# Rattus norvegicus Acta1 (Actin, alpha skeletal muscle) [P68136]

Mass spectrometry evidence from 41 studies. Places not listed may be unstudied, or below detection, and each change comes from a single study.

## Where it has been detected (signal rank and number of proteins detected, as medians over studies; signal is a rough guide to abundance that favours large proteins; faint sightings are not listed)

tibialis anterior muscle  #1 of 640 (1 study)
skeletal muscle  #2 of 2600 (2 studies, 1 to 4)
plantaris muscle  #2 of 1100 (1 study)
atrial cardiomyocytes  #5 of 4400 (1 study)
gastrocnemius muscle  #2 of 400 (1 study)
muscle  #4 of 1400 (1 study)
NR8383 cells  #75 of 3700 (2 studies, 65 to 85)
testis  #66 of 2900 (2 studies, 54 to 79)
kidney  #74 of 2800 (2 studies, 50 to 99)
PC12 cells  #110 of 3900 (1 study)
prostate  #140 of 3900 (1 study)
periodontal ligament  #34 of 190 (1 study)
heart ventricle  #150 of 2100 (1 study)
heart  #330 of 3200 (10 studies, middle half 240 to 390)
heart left ventricle  #420 of 3300 (5 studies, 77 to 1400)
frontal cortex  #760 of 4800 (1 study)
biotube graft  #450 of 1600 (1 study)
glomerulus  #1300 of 6200 (1 study)
kidney tubules  #1400 of 5900 (1 study)
cochlea  #1000 of 2000 (1 study)
cardiomyocytes  #1600 of 4700 (2 studies, 970 to 2300)
liver  #1300 of 3100 (4 studies, 120 to 4500)
cerebellum molecular layer  #2700 of 5100 (1 study)
primitive heart tube  #3300 of 7100 (1 study)
cerebellar white matter  #2800 of 4900 (1 study)
INS-1E cells  #4100 of 10000 (1 study)
cerebral cortex  #2600 of 3900 (1 study)

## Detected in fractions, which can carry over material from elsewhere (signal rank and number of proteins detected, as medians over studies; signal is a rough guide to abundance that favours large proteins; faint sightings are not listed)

L6 myoblasts, membranes  #220 of 6200 (1 study)
right ventricle, mitochondria  #270 of 2500 (1 study)
INS-1E cells, nucleus  #1700 of 9300 (1 study)

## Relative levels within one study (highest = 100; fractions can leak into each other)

skeletal muscle 100, heart 64, spleen 14, lung 8, down to testis 4
skeletal muscle 100, lung 8, kidney 6, testis 4
fractions of INS-1E cells: nucleus 100, whole 18, cytoplasm 13

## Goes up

myocardial infarction vs sham operation, 15 days after operation — heart tissue of rats — 1.6× (n=3)
Tbx18 transduction vs GFP transduction — neonatal rat ventricular myocytes in culture — 1.4× (n=5)

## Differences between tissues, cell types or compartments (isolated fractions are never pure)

nucleus vs total lysate — Rattus norvegicus INS-1E cells — 4.5× higher (n=3)
skeletal muscle vs liver, both fresh frozen — Rattus norvegicus — 87× higher (n=4)
leg muscle vs kidney — Rattus norvegicus — 19× higher (n=4)
testis vs liver, both fresh frozen — Rattus norvegicus — 1.6× higher (n=4)